Proteome of the right frontal lobe of a human fetus at gestational week 9 [1-243 of 2922]

The front part of the right frontal lobe was dissected from a human fetus at 9 weeks of gestation, donated after an induced pregnancy termination, and its proteins were measured by label-free mass spectrometry. The developing cortex at this age consists largely of neural progenitors, including radial glia, and young neurons. The left frontal lobe of the same fetus was analysed in parallel to study hemispheric asymmetry.

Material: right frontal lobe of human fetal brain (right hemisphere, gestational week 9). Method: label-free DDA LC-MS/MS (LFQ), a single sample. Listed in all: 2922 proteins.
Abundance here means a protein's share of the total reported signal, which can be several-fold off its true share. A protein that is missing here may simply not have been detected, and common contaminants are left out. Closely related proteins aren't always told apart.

• Actin, alpha cardiac muscle 1 (ACTC1/ACTG2/ACTA2/…) — 2.4%
• Actin, cytoplasmic 2 (ACTG1) — 1.9%
• Histone H2B type 1-H (H2BC9/H2BC18) — 1.8%
• Albumin (ALB) — 1.5%
• Histone H4 (H4C1) — 1.4%
• Ubiquitin-ribosomal protein eS31 fusion protein (RPS27A/UBA52/UBB/…) — 1.4%
• Tubulin alpha-1A chain (TUBA1A/TUBA3D/TUBA3C/…) — 1.3%
• Tubulin beta chain (TUBB) — 1.2%
• Tubulin beta-2B chain (TUBB2B) — 1.2%
• Tubulin beta-4B chain (TUBB4B) — 1.1%
• Histone H3.3 (H3-3A) — 1%
• Hemoglobin subunit gamma-1 (HBG1) — 0.99%
• Glyceraldehyde-3-phosphate dehydrogenase (GAPDH) — 0.95%
• Dihydropyrimidinase-related protein 5 (DPYSL5) — 0.94%
• Alpha-fetoprotein (AFP) — 0.93%
• Thymosin beta-4 (TMSB4X) — 0.92%
• Vimentin (VIM) — 0.84%
• Myristoylated alanine-rich C-kinase substrate (MARCKS) — 0.83%
• Creatine kinase B-type (CKB) — 0.78%
• Thymosin beta-10 (TMSB10) — 0.76%
• 14-3-3 protein zeta/delta (YWHAZ) — 0.69%
• Heterogeneous nuclear ribonucleoproteins A2/B1 (HNRNPA2B1) — 0.66%
• 14-3-3 protein epsilon (YWHAE) — 0.65%
• Histone H2A type 1-J (H2AC14/H2AC12/H2AJ/…) — 0.59%
• Heat shock protein HSP 90-beta (HSP90AB1) — 0.59%
• MARCKS-related protein (MARCKSL1) — 0.55%
• Alpha-enolase (ENO1) — 0.54%
• Histone H1.5 (H1-5) — 0.53%
• Hemoglobin subunit zeta (HBZ) — 0.5%
• Elongation factor 1-alpha 1 (EEF1A1/EEF1A1P5) — 0.5%
• Hemoglobin subunit alpha (HBA1) — 0.5%
• Cofilin-1 (CFL1) — 0.49%
• Multifunctional methyltransferase subunit TRM112-like protein (TRMT112) — 0.48%
• Calmodulin-3 (CALM3/CALM2/CALM1) — 0.48%
• Heat shock cognate 71 kDa protein (HSPA8) — 0.47%
• Brain acid soluble protein 1 (BASP1) — 0.47%
• Peptidyl-prolyl cis-trans isomerase A (PPIA) — 0.47%
• Histone H1.2 (H1-2) — 0.45%
• Hemoglobin subunit epsilon (HBE1) — 0.42%
• Fatty acid-binding protein, brain (FABP7) — 0.39%
• Exportin-2 (CSE1L) — 0.38%
• Dihydropyrimidinase-related protein 1 (CRMP1) — 0.38%
• L-lactate dehydrogenase A chain (LDHA) — 0.37%
• Peroxiredoxin-1 (PRDX1) — 0.36%
• High mobility group protein B1 (HMGB1/HMGB1P1) — 0.36%
• Heterogeneous nuclear ribonucleoprotein K (HNRNPK) — 0.35%
• Histone H3-7 (H3-7) — 0.34%
• Tubulin beta-3 chain (TUBB3) — 0.32%
• Heterogeneous nuclear ribonucleoprotein D0 (HNRNPD) — 0.32%
• 14-3-3 protein theta (YWHAQ) — 0.32%
• GTP-binding nuclear protein Ran (RAN) — 0.29%
• Dihydropyrimidinase-related protein 2 (DPYSL2) — 0.28%
• L-lactate dehydrogenase B chain (LDHB) — 0.27%
• Zinc finger RNA-binding protein (ZFR) — 0.27%
• Profilin-1 (PFN1) — 0.25%
• 14-3-3 protein gamma (YWHAG) — 0.25%
• Alpha-1-antitrypsin (SERPINA1) — 0.25%
• Pyruvate kinase PKM (PKM) — 0.25%
• Ubiquitin carboxyl-terminal hydrolase isozyme L1 (UCHL1) — 0.25%
• Stathmin (STMN1) — 0.24%
• Stathmin-2 (STMN2) — 0.24%
• Alpha-2-HS-glycoprotein (AHSG) — 0.24%
• Histone H2A.V (H2AZ2/H2AZ1) — 0.24%
• Heterogeneous nuclear ribonucleoprotein U (HNRNPU) — 0.23%
• Phosphatidylethanolamine-binding protein 1 (PEBP1) — 0.23%
• Heterogeneous nuclear ribonucleoproteins C1/C2 (HNRNPC/HNRNPCL4/HNRNPCL1/…) — 0.22%
• Heterogeneous nuclear ribonucleoprotein H (HNRNPH1) — 0.22%
• Poly(rC)-binding protein 1 (PCBP1) — 0.2%
• Nucleophosmin (NPM1) — 0.2%
• Dihydropyrimidinase-related protein 3 (DPYSL3) — 0.2%
• Tubulin beta-8 chain (TUBB8) — 0.2%
• Large ribosomal subunit protein P2 (RPLP2) — 0.19%
• Thymosin beta-15B (TMSB15B/TMSB15A) — 0.19%
• Microtubule-associated protein 1B (MAP1B) — 0.19%
• Lamin-B1 (LMNB1) — 0.18%
• Fascin (FSCN1) — 0.18%
• Nucleosome assembly protein 1-like 1 (NAP1L1) — 0.18%
• Prothymosin alpha (PTMA) — 0.18%
• Histone H1.10 (H1-10) — 0.18%
• Apolipoprotein A-I (APOA1) — 0.18%
• Triosephosphate isomerase (TPI1) — 0.18%
• High mobility group protein HMGI-C (HMGA2) — 0.17%
• ATP-dependent RNA helicase A (DHX9) — 0.17%
• Non-POU domain-containing octamer-binding protein (NONO) — 0.17%
• Tropomyosin alpha-4 chain (TPM4) — 0.17%
• Phosphoglycerate kinase 1 (PGK1) — 0.17%
• ATP synthase F(1) complex subunit beta, mitochondrial (ATP5F1B) — 0.17%
• RNA-binding protein FUS (FUS) — 0.16%
• Activator of 90 kDa heat shock protein ATPase homolog 1 (AHSA1) — 0.16%
• High mobility group protein B2 (HMGB2) — 0.16%
• Protein SET (SET/SETSIP) — 0.16%
• Lamina-associated polypeptide 2, isoform alpha (TMPO) — 0.16%
• DnaJ homolog subfamily C member 7 (DNAJC7) — 0.16%
• Heat shock protein HSP 90-alpha (HSP90AA1) — 0.15%
• Plexin-B1 (PLXNB1) — 0.15%
• Guanine nucleotide-binding protein G(I)/G(S)/G(T) subunit beta-1 (GNB1) — 0.15%
• Rab GDP dissociation inhibitor alpha (GDI1) — 0.15%
• Transthyretin (TTR) — 0.15%
• Heterogeneous nuclear ribonucleoprotein L (HNRNPL) — 0.15%
• Thioredoxin (TXN) — 0.15%
• Drebrin (DBN1) — 0.15%
• Y-box-binding protein 1 (YBX1) — 0.15%
• Scaffold attachment factor B1 (SAFB) — 0.15%
• Fructose-bisphosphate aldolase A (ALDOA) — 0.14%
• Profilin-2 (PFN2) — 0.14%
• Putative hydrolase DDAH2 (DDAH2) — 0.14%
• Eukaryotic translation initiation factor 5A-1 (EIF5A/EIF5AL1) — 0.14%
• Calreticulin (CALR) — 0.14%
• Hemoglobin subunit beta (HBB) — 0.14%
• Heterogeneous nuclear ribonucleoprotein A3 (HNRNPA3) — 0.14%
• Fatty acid-binding protein 5 (FABP5) — 0.14%
• Small ribosomal subunit protein uS11 (RPS14) — 0.13%
• S-adenosylhomocysteine hydrolase-like protein 1 (AHCYL1) — 0.13%
• Hsc70-interacting protein (ST13/ST13P5/ST13P4) — 0.13%
• Heat shock protein beta-1 (HSPB1) — 0.13%
• Microtubule-associated protein 4 (MAP4) — 0.13%
• ATP synthase F(1) complex subunit alpha, mitochondrial (ATP5F1A) — 0.13%
• Enhancer of rudimentary homolog (ERH) — 0.13%
• Parkinson disease protein 7 (PARK7) — 0.13%
• Splicing factor, proline- and glutamine-rich (SFPQ) — 0.13%
• Serine/threonine-protein phosphatase 2A 65 kDa regulatory subunit A alpha isoform (PPP2R1A) — 0.13%
• Nucleoside diphosphate kinase B (NME2) — 0.13%
• Parathymosin (PTMS) — 0.13%
• Kinesin heavy chain isoform 5C (KIF5C) — 0.12%
• Dynein light chain 1, cytoplasmic (DYNLL1) — 0.12%
• Neuromodulin (GAP43) — 0.12%
• Nestin (NES) — 0.12%
• Methionine aminopeptidase 2 (METAP2) — 0.12%
• Large ribosomal subunit protein uL14 (RPL23) — 0.12%
• Transcription intermediary factor 1-beta (TRIM28) — 0.12%
• Phosphoglycerate mutase 1 (PGAM1) — 0.12%
• Rab GDP dissociation inhibitor beta (GDI2) — 0.12%
• Peroxiredoxin-2 (PRDX2) — 0.12%
• D-3-phosphoglycerate dehydrogenase (PHGDH) — 0.12%
• 14-3-3 protein beta/alpha (YWHAB) — 0.11%
• High mobility group protein B3 (HMGB3) — 0.11%
• Myosin light polypeptide 6 (MYL6) — 0.11%
• Importin-8 (IPO8) — 0.11%
• Malate dehydrogenase, mitochondrial (MDH2) — 0.11%
• Elongation factor 2 (EEF2) — 0.11%
• Glutathione S-transferase P (GSTP1) — 0.11%
• Small ribosomal subunit protein uS2 (RPSA) — 0.11%
• RNA-binding motif protein, X chromosome (RBMX) — 0.11%
• Acidic leucine-rich nuclear phosphoprotein 32 family member A (ANP32A) — 0.11%
• Nucleoside diphosphate kinase A (NME1) — 0.11%
• Microtubule-associated protein 2 (MAP2) — 0.11%
• Heat shock 70 kDa protein 1B (HSPA1B/HSPA1A) — 0.11%
• 14-3-3 protein eta (YWHAH) — 0.11%
• Superoxide dismutase [Cu-Zn] (SOD1) — 0.11%
• DNA replication licensing factor MCM2 (MCM2) — 0.11%
• Far upstream element-binding protein 1 (FUBP1) — 0.11%
• 60 kDa heat shock protein, mitochondrial (HSPD1) — 0.11%
• Ran-specific GTPase-activating protein (RANBP1) — 0.11%
• Large ribosomal subunit protein uL6 (RPL9) — 0.11%
• Acyl-CoA-binding protein (DBI) — 0.11%
• Non-histone chromosomal protein HMG-17 (HMGN2/HMGN3) — 0.11%
• Large ribosomal subunit protein uL10 (RPLP0/RPLP0P6) — 0.11%
• Heterogeneous nuclear ribonucleoprotein M (HNRNPM) — 0.11%
• Ubiquitin-like modifier-activating enzyme 1 (UBA1) — 0.1%
• Peptidyl-prolyl cis-trans isomerase FKBP1A (FKBP1A) — 0.1%
• Large ribosomal subunit protein eL8 (RPL7A) — 0.1%
• Barrier-to-autointegration factor (BANF1) — 0.1%
• Ras-related protein Rab-6A (RAB6A) — 0.1%
• Serotransferrin (TF) — 0.1%
• Annexin A2 (ANXA2/ANXA2P2) — 0.1%
• Heterogeneous nuclear ribonucleoprotein A1 (HNRNPA1/HNRNPA1L2) — 0.1%
• Rho GDP-dissociation inhibitor 1 (ARHGDIA) — 0.099%
• Nuclear autoantigenic sperm protein (NASP) — 0.099%
• Matrin-3 (MATR3) — 0.098%
• Interleukin enhancer-binding factor 3 (ILF3) — 0.097%
• Heterogeneous nuclear ribonucleoprotein R (HNRNPR) — 0.095%
• Tropomyosin alpha-3 chain (TPM3) — 0.095%
• Ubiquitin-conjugating enzyme E2 N (UBE2N) — 0.095%
• Small ribosomal subunit protein eS12 (RPS12) — 0.095%
• Serine/arginine-rich splicing factor 1 (SRSF1) — 0.095%
• Adenylyl cyclase-associated protein 1 (CAP1) — 0.095%
• Small ribosomal subunit protein uS3 (RPS3) — 0.093%
• Inorganic pyrophosphatase (PPA1) — 0.093%
• Histone H2B type 1-O (H2BC17) — 0.093%
• Heterogeneous nuclear ribonucleoprotein D-like (HNRNPDL) — 0.092%
• Malate dehydrogenase, cytoplasmic (MDH1) — 0.092%
• Endoplasmin (HSP90B1) — 0.091%
• Pre-mRNA-processing factor 6 (PRPF6) — 0.091%
• Small ribosomal subunit protein eS4, X isoform (RPS4X) — 0.09%
• Guanine nucleotide-binding protein G(i) subunit alpha-2 (GNAI2) — 0.09%
• Filamin-A (FLNA) — 0.089%
• Proliferating cell nuclear antigen (PCNA) — 0.089%
• Small ubiquitin-related modifier 2 (SUMO2/SUMO4) — 0.089%
• Large ribosomal subunit protein uL11 (RPL12) — 0.088%
• Ras-related protein Rab-1A (RAB1A) — 0.088%
• Large ribosomal subunit protein uL5 (RPL11) — 0.088%
• X-ray repair cross-complementing protein 6 (XRCC6) — 0.088%
• Heterogeneous nuclear ribonucleoprotein F (HNRNPF) — 0.087%
• Interleukin enhancer-binding factor 2 (ILF2) — 0.087%
• Neural cell adhesion molecule 1 (NCAM1) — 0.087%
• Reticulon-1 (RTN1) — 0.087%
• Stress-induced-phosphoprotein 1 (STIP1) — 0.086%
• ADP-ribosylation factor 1 (ARF1/ARF3) — 0.086%
• Eukaryotic initiation factor 4A-I (EIF4A1) — 0.086%
• Heterogeneous nuclear ribonucleoprotein Q (SYNCRIP) — 0.085%
• Endoplasmic reticulum chaperone BiP (HSPA5) — 0.085%
• Signal recognition particle 9 kDa protein (SRP9) — 0.085%
• Macrophage migration inhibitory factor (MIF) — 0.084%
• Protein disulfide-isomerase A3 (PDIA3) — 0.084%
• Acyl-protein thioesterase 1 (LYPLA1) — 0.083%
• Secretory carrier-associated membrane protein 1 (SCAMP1) — 0.082%
• Probable ATP-dependent RNA helicase DDX17 (DDX17) — 0.082%
• Elongation factor 1-gamma (EEF1G) — 0.082%
• Heterogeneous nuclear ribonucleoprotein A0 (HNRNPA0) — 0.081%
• Small nuclear ribonucleoprotein Sm D2 (SNRPD2) — 0.081%
• KH domain-containing, RNA-binding, signal transduction-associated protein 1 (KHDRBS1) — 0.08%
• Proliferation marker protein Ki-67 (MKI67) — 0.08%
• Core histone macro-H2A.1 (MACROH2A1) — 0.079%
• Moesin (MSN) — 0.079%
• Large ribosomal subunit protein eL30 (RPL30) — 0.078%
• Large ribosomal subunit protein uL18 (RPL5) — 0.078%
• Histone-binding protein RBBP4 (RBBP4) — 0.078%
• Cysteine-rich protein 2 (CRIP2) — 0.076%
• Insulin-like growth factor 2 mRNA-binding protein 1 (IGF2BP1) — 0.076%
• SERPINE1 mRNA-binding protein 1 (SERBP1) — 0.076%
• Nucleolin (NCL) — 0.075%
• Galectin-1 (LGALS1) — 0.075%
• Nucleosome assembly protein 1-like 4 (NAP1L4) — 0.075%
• Isocitrate dehydrogenase [NADP], mitochondrial (IDH2) — 0.075%
• T-complex protein 1 subunit beta (CCT2) — 0.075%
• Far upstream element-binding protein 2 (KHSRP) — 0.074%
• Gamma-enolase (ENO2) — 0.074%
• Fibronectin (FN1) — 0.074%
• Polypyrimidine tract-binding protein 1 (PTBP1) — 0.074%
• Nascent polypeptide-associated complex subunit alpha, muscle-specific form (NACA) — 0.074%
• Poly(rC)-binding protein 2 (PCBP2) — 0.073%
• Calcium-regulated heat-stable protein 1 (CARHSP1) — 0.073%
• Large ribosomal subunit protein eL22 (RPL22) — 0.073%
• Protein disulfide-isomerase A6 (PDIA6) — 0.073%
• ATP-dependent RNA helicase DDX1 (DDX1) — 0.073%
• Pre-mRNA-processing factor 19 (PRPF19) — 0.073%
• ADP-ribosylation factor 5 (ARF5) — 0.072%
• F-actin-capping protein subunit alpha-1 (CAPZA1) — 0.072%
• T-complex protein 1 subunit delta (CCT4) — 0.072%
• Apolipoprotein A-II (APOA2) — 0.072%
• Transitional endoplasmic reticulum ATPase (VCP) — 0.072%
• Transketolase (TKT) — 0.072%
• T-complex protein 1 subunit theta (CCT8) — 0.071%

Cytoskeletal proteins and histones lead the list, followed by proteins typical of developing neurons and neural stem cells, including DPYSL5, CRMP1, TUBB3, MARCKS and the radial glia marker FABP7. Fetal blood contributes embryonic and fetal haemoglobins (HBZ, HBE1, HBG1), alpha-fetoprotein and albumin.